# Multifunctional procollagen lysine hydroxylase and glycosyltransferase (let-268) in Caenorhabditis elegans [Q20679]

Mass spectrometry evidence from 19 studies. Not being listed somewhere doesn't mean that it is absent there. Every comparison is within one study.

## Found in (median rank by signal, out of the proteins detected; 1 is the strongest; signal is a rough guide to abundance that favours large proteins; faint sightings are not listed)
* young adult | no. 1500 of 5200 (2 studies, 1300 to 1700)
* L4 larva | no. 1800 of 6000 (1 study)
* whole animal | no. 2100 of 5000 (3 studies, 1800 to 2300)
* whole organism | no. 2100 of 4500 (5 studies, 1400 to 3200)
* larva | no. 1800 of 3300 (1 study)
* whole body | no. 2900 of 5200 (6 studies, 1500 to 3900)

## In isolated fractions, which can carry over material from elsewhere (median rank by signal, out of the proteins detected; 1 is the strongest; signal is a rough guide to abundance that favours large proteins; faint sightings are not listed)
* L4 larva, mitochondria | no. 1300 of 5900 (1 study)

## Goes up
* day 6 vs day 0, wild type, in insoluble protein aggregates from Caenorhabditis elegans: 1.7× (n=3)
* vhl-1(ok161) mutant vs wild type, in young adult Caenorhabditis elegans worms: 1.6× (n=3)

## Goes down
* day 5 vs day 1 of adulthood, wild type, in whole adult C. elegans worms: 1.5× (n=4)
* adult day 12 vs adult day 2, both control RNAi, in whole adult Caenorhabditis elegans worms fed E. coli HT115: 1.6× (n=5)
* 200 µg/mL silica nanoparticles vs water mock control, in whole 4-day-old adult Caenorhabditis elegans EG1285 unc-47p::GFP GABAergic reporter worms: 3× (n=6)

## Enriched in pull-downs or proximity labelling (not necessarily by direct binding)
* Sip1 pull-down vs pre-immune serum control, at 37 °C, in antiserum co-immunoprecipitations from lysate of mixed-stage Caenorhabditis elegans worms: 7.7× (n=3)
* Hsp16.2 pull-down vs pre-immune serum control, at 37 °C, in antiserum co-immunoprecipitations from lysate of mixed-stage Caenorhabditis elegans worms: 8.9× (n=3)